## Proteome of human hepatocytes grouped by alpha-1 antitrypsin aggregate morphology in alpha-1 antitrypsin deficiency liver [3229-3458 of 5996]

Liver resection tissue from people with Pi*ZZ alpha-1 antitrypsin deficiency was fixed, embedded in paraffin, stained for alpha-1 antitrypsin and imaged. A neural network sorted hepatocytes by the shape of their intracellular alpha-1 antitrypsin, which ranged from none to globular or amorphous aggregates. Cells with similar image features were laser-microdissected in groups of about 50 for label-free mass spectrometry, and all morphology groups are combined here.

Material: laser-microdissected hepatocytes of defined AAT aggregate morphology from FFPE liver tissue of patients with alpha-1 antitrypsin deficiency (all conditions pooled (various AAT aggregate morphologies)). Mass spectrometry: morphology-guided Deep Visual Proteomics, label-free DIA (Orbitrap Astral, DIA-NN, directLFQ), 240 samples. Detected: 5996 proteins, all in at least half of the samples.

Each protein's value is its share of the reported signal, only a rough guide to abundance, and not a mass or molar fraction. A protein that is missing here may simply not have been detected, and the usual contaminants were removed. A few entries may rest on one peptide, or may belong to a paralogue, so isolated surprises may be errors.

| rank | gene | protein name | abundance (ppm) | detected in |
| --- | --- | --- | --- | --- |
| 3229 | REPS1 | RalBP1-associated Eps domain-containing protein 1 | 15 | 230/240 |
| 3230 | RAB8B | Ras-related protein Rab-8B | 15 | 231/240 |
| 3231 | ATXN3 | Ataxin-3 | 15 | 222/240 |
| 3232 | UPF2 | Regulator of nonsense transcripts 2 | 15 | 229/240 |
| 3233 | BACC1 | BPTF-associated chromatin complex component 1 | 15 | 222/240 |
| 3234 | LMTK2 | Serine/threonine-protein kinase LMTK2 | 15 | 210/240 |
| 3235 | TAB1 | TGF-beta-activated kinase 1 and MAP3K7-binding protein 1 | 15 | 223/240 |
| 3236 | PLXNB1 | Plexin-B1 | 15 | 233/240 |
| 3237 | NOP9 | Nucleolar protein 9 | 15 | 234/240 |
| 3238 | NEK7 | Serine/threonine-protein kinase Nek7 | 15 | 224/240 |
| 3239 | CD63 | CD63 antigen | 15 | 215/240 |
| 3240 | NPC2 | NPC intracellular cholesterol transporter 2 | 15 | 226/240 |
| 3241 | UBTF | Nucleolar transcription factor 1 | 15 | 216/240 |
| 3242 | GNAQ | Guanine nucleotide-binding protein G(q) subunit alpha | 15 | 240/240 |
| 3243 | SLC2A9 | Solute carrier family 2, facilitated glucose transporter member 9 | 15 | 233/240 |
| 3244 | SEPTIN6 | Septin-6 | 15 | 227/240 |
| 3245 | SPECC1 | Cytospin-B | 15 | 209/240 |
| 3246 | VPS4A | Vacuolar protein sorting-associated protein 4A | 15 | 227/240 |
| 3247 | GALNT1 | Polypeptide N-acetylgalactosaminyltransferase 1 | 15 | 221/240 |
| 3248 | COG4 | Conserved oligomeric Golgi complex subunit 4 | 15 | 238/240 |
| 3249 | VCAN | Versican core protein | 15 | 206/240 |
| 3250 | HACD2 | Very-long-chain (3R)-3-hydroxyacyl-CoA dehydratase 2 | 15 | 229/240 |
| 3251 | MRPS17 | Small ribosomal subunit protein uS17m | 15 | 228/240 |
| 3252 | SWAP70 | Switch-associated protein 70 | 15 | 223/240 |
| 3253 | TGOLN2 | Trans-Golgi network integral membrane protein 2 | 15 | 208/240 |
| 3254 | OTULIN | Ubiquitin thioesterase otulin | 15 | 239/240 |
| 3255 | VMA21 | Vacuolar ATPase assembly integral membrane protein VMA21 | 15 | 219/240 |
| 3256 | DPH1 | 2-(3-amino-3-carboxypropyl)histidine synthase subunit 1 | 15 | 227/240 |
| 3257 | MSMO1 | Methylsterol monooxygenase 1 | 15 | 239/240 |
| 3258 | WDR81 | WD repeat-containing protein 81 | 15 | 227/240 |
| 3259 | PIK3C3 | Phosphatidylinositol 3-kinase catalytic subunit type 3 | 15 | 219/240 |
| 3260 | SCYL3 | Protein-associating with the carboxyl-terminal domain of ezrin | 15 | 237/240 |
| 3261 | ABRAXAS2 | BRISC complex subunit Abraxas 2 | 15 | 224/240 |
| 3262 | MOCS1 | Molybdenum cofactor biosynthesis protein 1 | 15 | 226/240 |
| 3263 | PRP4K | Serine/threonine-protein kinase PRP4 homolog | 15 | 230/240 |
| 3264 | HSD17B7 | 3-keto-steroid reductase/17-beta-hydroxysteroid dehydrogenase 7 | 15 | 238/240 |
| 3265 | MCM7 | DNA replication licensing factor MCM7 | 15 | 215/240 |
| 3266 | MTHFR | Methylenetetrahydrofolate reductase (NADPH) | 15 | 224/240 |
| 3267 | EMC4 | ER membrane protein complex subunit 4 | 15 | 217/240 |
| 3268 | PWP2 | Periodic tryptophan protein 2 homolog | 15 | 223/240 |
| 3269 | TAP2 | Antigen peptide transporter 2 | 15 | 219/240 |
| 3270 | SLC7A2 | Cationic amino acid transporter 2 | 15 | 227/240 |
| 3271 | HOOK3 | Protein Hook homolog 3 | 15 | 221/240 |
| 3272 | CD81 | CD81 antigen | 14 | 226/240 |
| 3273 | UBL4A | Ubiquitin-like protein 4A | 14 | 217/240 |
| 3274 | HCLS1 | Hematopoietic lineage cell-specific protein | 14 | 206/240 |
| 3275 | DNAJC25 | DnaJ homolog subfamily C member 25 | 14 | 238/240 |
| 3276 | ATXN2L | Ataxin-2-like protein | 14 | 216/240 |
| 3277 | RNF14 | E3 ubiquitin-protein ligase RNF14 | 14 | 228/240 |
| 3278 | FBXL8 | F-box/LRR-repeat protein 8 | 14 | 233/240 |
| 3279 | SLTM | SAFB-like transcription modulator | 14 | 217/240 |
| 3280 | ANO1 | Anoctamin-1 | 14 | 224/240 |
| 3281 | NUDT2 | Bis(5'-nucleosyl)-tetraphosphatase [asymmetrical] | 14 | 234/240 |
| 3282 | LRSAM1 | E3 ubiquitin-protein ligase LRSAM1 | 14 | 228/240 |
| 3283 | MRPL2 | Large ribosomal subunit protein uL2m | 14 | 225/240 |
| 3284 | GRTP1 | Growth hormone-regulated TBC protein 1 | 14 | 237/240 |
| 3285 | SLC38A4 | Sodium-coupled neutral amino acid transporter 4 | 14 | 227/240 |
| 3286 | RHOG | Rho-related GTP-binding protein RhoG | 14 | 175/240 |
| 3287 | MRPL28 | Large ribosomal subunit protein bL28m | 14 | 237/240 |
| 3288 | RPP30 | Ribonuclease P protein subunit p30 | 14 | 215/240 |
| 3289 | MED23 | Mediator of RNA polymerase II transcription subunit 23 | 14 | 211/240 |
| 3290 | EFEMP1 | EGF-containing fibulin-like extracellular matrix protein 1 | 14 | 231/240 |
| 3291 | WDR18 | WD repeat-containing protein 18 | 14 | 218/240 |
| 3292 | CIAPIN1 | Anamorsin | 14 | 220/240 |
| 3293 | PPP1R12C | Protein phosphatase 1 regulatory subunit 12C | 14 | 215/240 |
| 3294 | NUP133 | Nuclear pore complex protein Nup133 | 14 | 235/240 |
| 3295 | ITGAM | Integrin alpha-M | 14 | 206/240 |
| 3296 | UBAP2L | Ubiquitin-associated protein 2-like | 14 | 226/240 |
| 3297 | BYSL | Bystin | 14 | 228/240 |
| 3298 | ARHGDIB | Rho GDP-dissociation inhibitor 2 | 14 | 217/240 |
| 3299 | PPAT | Amidophosphoribosyltransferase | 14 | 217/240 |
| 3300 | EIF2B2 | Translation initiation factor eIF2B subunit beta | 14 | 232/240 |
| 3301 | PLOD2 | Procollagen-lysine,2-oxoglutarate 5-dioxygenase 2 | 14 | 219/240 |
| 3302 | POLR2C | DNA-directed RNA polymerase II subunit RPB3 | 14 | 232/240 |
| 3303 | SYNE1 | Nesprin-1 | 14 | 217/240 |
| 3304 | BZW2 | eIF5-mimic protein 1 | 14 | 236/240 |
| 3305 | PDE3B | cGMP-inhibited 3',5'-cyclic phosphodiesterase 3B | 14 | 218/240 |
| 3306 | NMES1 | Normal mucosa of esophagus-specific gene 1 protein | 14 | 225/240 |
| 3307 | RAB20 | Ras-related protein Rab-20 | 14 | 211/240 |
| 3308 | EFR3A | Protein EFR3 homolog A | 14 | 232/240 |
| 3309 | RNF123 | E3 ubiquitin-protein ligase RNF123 | 14 | 234/240 |
| 3310 | FDX1 | Adrenodoxin, mitochondrial | 14 | 225/240 |
| 3311 | CCDC6 | Coiled-coil domain-containing protein 6 | 14 | 223/240 |
| 3312 | BID | BH3-interacting domain death agonist | 14 | 240/240 |
| 3313 | STAP2 | Signal-transducing adaptor protein 2 | 14 | 221/240 |
| 3314 | IGHA2 | Immunoglobulin heavy constant alpha 2 | 14 | 223/240 |
| 3315 | SH3GLB2 | Endophilin-B2 | 14 | 222/240 |
| 3316 | KIF1C | Kinesin-like protein KIF1C | 14 | 226/240 |
| 3317 | SMARCC2 | SWI/SNF complex subunit SMARCC2 | 14 | 224/240 |
| 3318 | TP53RK | EKC/KEOPS complex subunit TP53RK | 14 | 224/240 |
| 3319 | PYM1 | Partner of Y14 and mago | 14 | 234/240 |
| 3320 | BAD | Bcl2-associated agonist of cell death | 14 | 219/240 |
| 3321 | PDS5B | Sister chromatid cohesion protein PDS5 homolog B | 14 | 220/240 |
| 3322 | ZPR1 | Zinc finger protein ZPR1 | 14 | 231/240 |
| 3323 | EXOC1 | Exocyst complex component 1 | 14 | 217/240 |
| 3324 | NUFIP2 | FMR1-interacting protein NUFIP2 | 14 | 222/240 |
| 3325 | TMEM53 | Transmembrane protein 53 | 14 | 227/240 |
| 3326 | FAM107B | Protein FAM107B | 14 | 215/240 |
| 3327 | UNG | Uracil-DNA glycosylase | 14 | 223/240 |
| 3328 | LSM6 | U6 snRNA-associated Sm-like protein LSm6 | 14 | 218/240 |
| 3329 | ELP2 | Elongator complex protein 2 | 14 | 217/240 |
| 3330 | ARHGAP17 | Rho GTPase-activating protein 17 | 14 | 232/240 |
| 3331 | MRPS18B | Small ribosomal subunit protein mS40 | 14 | 220/240 |
| 3332 | WBP11 | WW domain-binding protein 11 | 14 | 215/240 |
| 3333 | CMTR1 | Cap-specific mRNA (nucleoside-2'-O-)-methyltransferase 1 | 14 | 222/240 |
| 3334 | PLIN5 | Perilipin-5 | 14 | 238/240 |
| 3335 | RNF170 | E3 ubiquitin-protein ligase RNF170 | 14 | 227/240 |
| 3336 | QRSL1 | Glutamyl-tRNA(Gln) amidotransferase subunit A, mitochondrial | 14 | 213/240 |
| 3337 | MAPK3 | Mitogen-activated protein kinase 3 | 14 | 225/240 |
| 3338 | MOCS2 | Molybdopterin synthase catalytic subunit | 14 | 236/240 |
| 3339 | GLTPD2 | Glycolipid transfer protein domain-containing protein 2 | 14 | 233/240 |
| 3340 | GTPBP10 | GTP-binding protein 10 | 14 | 223/240 |
| 3341 | CD74 | HLA class II histocompatibility antigen gamma chain | 14 | 225/240 |
| 3342 | RAB35 | Ras-related protein Rab-35 | 14 | 227/240 |
| 3343 | DDX47 | Probable ATP-dependent RNA helicase DDX47 | 14 | 224/240 |
| 3344 | SMIM20 | Small integral membrane protein 20 | 14 | 223/240 |
| 3345 | EDC4 | Enhancer of mRNA-decapping protein 4 | 14 | 239/240 |
| 3346 | DHX38 | Pre-mRNA-splicing factor ATP-dependent RNA helicase PRP16 | 14 | 232/240 |
| 3347 | VPS18 | Vacuolar protein sorting-associated protein 18 homolog | 14 | 232/240 |
| 3348 | RRAS | Ras-related protein R-Ras | 14 | 227/240 |
| 3349 | GUF1 | Translation factor GUF1, mitochondrial | 14 | 219/240 |
| 3350 | HLA-F | HLA class I histocompatibility antigen, alpha chain F | 14 | 222/240 |
| 3351 | RNPS1 | RNA-binding protein with serine-rich domain 1 | 14 | 229/240 |
| 3352 | AHSG | Alpha-2-HS-glycoprotein | 14 | 225/240 |
| 3353 | ANK1 | Ankyrin-1 | 14 | 216/240 |
| 3354 | BCKDHB | 2-oxoisovalerate dehydrogenase subunit beta, mitochondrial | 14 | 238/240 |
| 3355 | SLC22A9 | Organic anion transporter 7 | 14 | 225/240 |
| 3356 | SGTA | Small glutamine-rich tetratricopeptide repeat-containing protein alpha | 14 | 238/240 |
| 3357 | CEMIP2 | Cell surface hyaluronidase CEMIP2 | 14 | 220/240 |
| 3358 | VPS33A | Vacuolar protein sorting-associated protein 33A | 14 | 230/240 |
| 3359 | NAPG | Gamma-soluble NSF attachment protein | 14 | 229/240 |
| 3360 | SLC30A9 | Proton-coupled zinc antiporter SLC30A9, mitochondrial | 14 | 221/240 |
| 3361 | TATDN1 | Deoxyribonuclease TATDN1 | 14 | 218/240 |
| 3362 | SH3GL1 | Endophilin-A2 | 14 | 224/240 |
| 3363 | MTSS1 | Protein MTSS 1 | 14 | 220/240 |
| 3364 | PCBD2 | Pterin-4-alpha-carbinolamine dehydratase 2 | 14 | 219/240 |
| 3365 | GRK2 | Beta-adrenergic receptor kinase 1 | 14 | 228/240 |
| 3366 | NMD3 | 60S ribosomal export protein NMD3 | 13 | 223/240 |
| 3367 | CYB5R2 | NADH-cytochrome b5 reductase 2 | 13 | 237/240 |
| 3368 | SCO2 | Protein SCO2 homolog, mitochondrial | 13 | 240/240 |
| 3369 | IFT25 | Intraflagellar transport protein 25 homolog | 13 | 230/240 |
| 3370 | PPT1 | Palmitoyl-protein thioesterase 1 | 13 | 231/240 |
| 3371 | EPS15L1 | Epidermal growth factor receptor substrate 15-like 1 | 13 | 219/240 |
| 3372 | OSBPL11 | Oxysterol-binding protein-related protein 11 | 13 | 234/240 |
| 3373 | NECAP1 | Adaptin ear-binding coat-associated protein 1 | 13 | 219/240 |
| 3374 | CDC23 | Cell division cycle protein 23 homolog | 13 | 220/240 |
| 3375 | BCAS2 | Pre-mRNA-splicing factor SPF27 | 13 | 221/240 |
| 3376 | C7 | Complement component C7 | 13 | 221/240 |
| 3377 | GLUD2 | Glutamate dehydrogenase 2, mitochondrial | 13 | 201/240 |
| 3378 | NECTIN2 | Nectin-2 | 13 | 223/240 |
| 3379 | GTPBP3 | 5-taurinomethyluridine-[tRNA] synthase subunit GTPB3, mitochondrial | 13 | 221/240 |
| 3380 | EMC6 | ER membrane protein complex subunit 6 | 13 | 220/240 |
| 3381 | DUT | Deoxyuridine 5'-triphosphate nucleotidohydrolase, mitochondrial | 13 | 234/240 |
| 3382 | CD44 | CD44 antigen | 13 | 232/240 |
| 3383 | SVIL | Supervillin | 13 | 220/240 |
| 3384 | NIFK | MKI67 FHA domain-interacting nucleolar phosphoprotein | 13 | 224/240 |
| 3385 | SLC25A17 | Peroxisomal membrane protein PMP34 | 13 | 221/240 |
| 3386 | MTMR6 | Phosphatidylinositol-3,5-bisphosphate 3-phosphatase MTMR6 | 13 | 227/240 |
| 3387 | PROC | Vitamin K-dependent protein C | 13 | 225/240 |
| 3388 | SPON1 | Spondin-1 | 13 | 220/240 |
| 3389 | RPL37A | Large ribosomal subunit protein eL43 | 13 | 234/240 |
| 3390 | KDELR1 | ER lumen protein-retaining receptor 1 | 13 | 240/240 |
| 3391 | STMN1 | Stathmin | 13 | 218/240 |
| 3392 | GPRC5C | G-protein coupled receptor family C group 5 member C | 13 | 216/240 |
| 3393 | PEX14 | Peroxisomal membrane protein PEX14 | 13 | 232/240 |
| 3394 | DNASE2 | Deoxyribonuclease-2-alpha | 13 | 220/240 |
| 3395 | STARD9 | StAR-related lipid transfer protein 9 | 13 | 218/240 |
| 3396 | MRPS21 | Small ribosomal subunit protein bS21m | 13 | 218/240 |
| 3397 | CCDC127 | Coiled-coil domain-containing protein 127 | 13 | 215/240 |
| 3398 | MRPL9 | Large ribosomal subunit protein bL9m | 13 | 231/240 |
| 3399 | KLHDC4 | Kelch domain-containing protein 4 | 13 | 205/240 |
| 3400 | ANO6 | Anoctamin-6 | 13 | 225/240 |
| 3401 | CD36 | Platelet glycoprotein 4 | 13 | 229/240 |
| 3402 | GPLD1 | Phosphatidylinositol-glycan-specific phospholipase D | 13 | 225/240 |
| 3403 | SNW1 | SNW domain-containing protein 1 | 13 | 220/240 |
| 3404 | MYL1 | Myosin light chain 1/3, skeletal muscle isoform | 13 | 199/240 |
| 3405 | GALNS | N-acetylgalactosamine-6-sulfatase | 13 | 232/240 |
| 3406 | TRIM62 | E3 ubiquitin-protein ligase TRIM62 | 13 | 169/240 |
| 3407 | RPL36AL | Ribosomal protein eL42-like | 13 | 201/240 |
| 3408 | MYD88 | Myeloid differentiation primary response protein MyD88 | 13 | 223/240 |
| 3409 | YIF1A | Protein YIF1A | 13 | 223/240 |
| 3410 | YAP1 | Transcriptional coactivator YAP1 | 13 | 216/240 |
| 3411 | LUC7L3 | Luc7-like protein 3 | 13 | 234/240 |
| 3412 | TRAPPC12 | Trafficking protein particle complex subunit 12 | 13 | 217/240 |
| 3413 | LRCH4 | Leucine-rich repeat and calponin homology domain-containing protein 4 | 13 | 150/240 |
| 3414 | CTSL | Procathepsin L | 13 | 222/240 |
| 3415 | PTPRA | Receptor-type tyrosine-protein phosphatase alpha | 13 | 222/240 |
| 3416 | CST6 | Cystatin-M | 13 | 193/240 |
| 3417 | TSR1 | Pre-rRNA-processing protein TSR1 homolog | 13 | 226/240 |
| 3418 | SETD7 | Histone-lysine N-methyltransferase SETD7 | 13 | 224/240 |
| 3419 | OS9 | Protein OS-9 | 13 | 221/240 |
| 3420 | TTN | Titin | 13 | 216/240 |
| 3421 | SAP18 | Histone deacetylase complex subunit SAP18 | 13 | 205/240 |
| 3422 | AGMO | Alkylglycerol monooxygenase | 13 | 225/240 |
| 3423 | WDR43 | WD repeat-containing protein 43 | 13 | 217/240 |
| 3424 | LTN1 | E3 ubiquitin-protein ligase listerin | 13 | 221/240 |
| 3425 | RRS1 | Ribosome biogenesis regulatory protein homolog | 13 | 217/240 |
| 3426 | TBC1D23 | TBC1 domain family member 23 | 13 | 228/240 |
| 3427 | CAVIN2 | Caveolae-associated protein 2 | 13 | 216/240 |
| 3428 | IFITM3 | Interferon-induced transmembrane protein 3 | 13 | 223/240 |
| 3429 | NDUFA3 | NADH dehydrogenase [ubiquinone] 1 alpha subcomplex subunit 3 | 13 | 223/240 |
| 3430 | PDP1 | [Pyruvate dehydrogenase [acetyl-transferring]]-phosphatase 1, mitochondrial | 13 | 231/240 |
| 3431 | OXR1 | Oxidation resistance protein 1 | 13 | 222/240 |
| 3432 | SKIC8 | Superkiller complex protein 8 | 13 | 233/240 |
| 3433 | G6PC1 | Glucose-6-phosphatase catalytic subunit 1 | 13 | 230/240 |
| 3434 | RHEB | GTP-binding protein Rheb | 13 | 224/240 |
| 3435 | LGALS7 | Galectin-7 | 13 | 178/240 |
| 3436 | SOWAHC | Ankyrin repeat domain-containing protein SOWAHC | 13 | 219/240 |
| 3437 | DOCK7 | Dedicator of cytokinesis protein 7 | 13 | 224/240 |
| 3438 | TBC1D2B | TBC1 domain family member 2B | 13 | 223/240 |
| 3439 | MRPL10 | Large ribosomal subunit protein uL10m | 13 | 215/240 |
| 3440 | PES1 | Pescadillo homolog | 13 | 215/240 |
| 3441 | NUAK1 | NUAK family SNF1-like kinase 1 | 13 | 207/240 |
| 3442 | SRSF11 | Serine/arginine-rich splicing factor 11 | 13 | 219/240 |
| 3443 | CHMP6 | Charged multivesicular body protein 6 | 13 | 222/240 |
| 3444 | PRC1 | Protein regulator of cytokinesis 1 | 13 | 210/240 |
| 3445 | ILKAP | Integrin-linked kinase-associated serine/threonine phosphatase 2C | 13 | 215/240 |
| 3446 | RPE | Ribulose-phosphate 3-epimerase | 13 | 233/240 |
| 3447 | PPP6R3 | Serine/threonine-protein phosphatase 6 regulatory subunit 3 | 13 | 238/240 |
| 3448 | METAP2 | Methionine aminopeptidase 2 | 13 | 223/240 |
| 3449 | DGAT1 | Diacylglycerol O-acyltransferase 1 | 13 | 240/240 |
| 3450 | GOSR1 | Golgi SNAP receptor complex member 1 | 13 | 215/240 |
| 3451 | NMNAT3 | Nicotinamide/nicotinic acid mononucleotide adenylyltransferase 3 | 13 | 220/240 |
| 3452 | IMPA2 | Inositol monophosphatase 2 | 13 | 207/240 |
| 3453 | NAGA | Alpha-N-acetylgalactosaminidase | 13 | 229/240 |
| 3454 | VPS11 | Vacuolar protein sorting-associated protein 11 homolog | 13 | 230/240 |
| 3455 | NCEH1 | Neutral cholesterol ester hydrolase 1 | 13 | 218/240 |
| 3456 | CTNNA2 | Catenin alpha-2 | 13 | 239/240 |
| 3457 | MAGI1 | Membrane-associated guanylate kinase, WW and PDZ domain-containing protein 1 | 13 | 224/240 |
| 3458 | SUSD2 | Sushi domain-containing protein 2 | 13 | 201/240 |